ATPAF1, ATP synthase mitochondrial F1 complex assembly factor 1 in Sus scrofa [A0A287ANF8]

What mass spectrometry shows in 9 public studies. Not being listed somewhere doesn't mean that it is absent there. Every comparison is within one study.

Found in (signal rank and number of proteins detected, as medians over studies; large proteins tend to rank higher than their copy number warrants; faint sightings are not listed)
heart left ventricle [no. 1600 of 3500 (1 study)]
anterior pituitary cells [no. 2400 of 6400 (1 study)]
kidney [no. 2300 of 3300 (1 study)]
pancreas [no. 3300 of 6500 (2 studies, 2100 to 4500)]
cerebral cortex [no. 3000 of 4600 (1 study)]
liver [no. 3700 of 5600 (1 study)]
longissimus dorsi muscle [no. 3500 of 5100 (1 study)]
pancreatic ductal organoids [no. 5600 of 8300 (1 study)]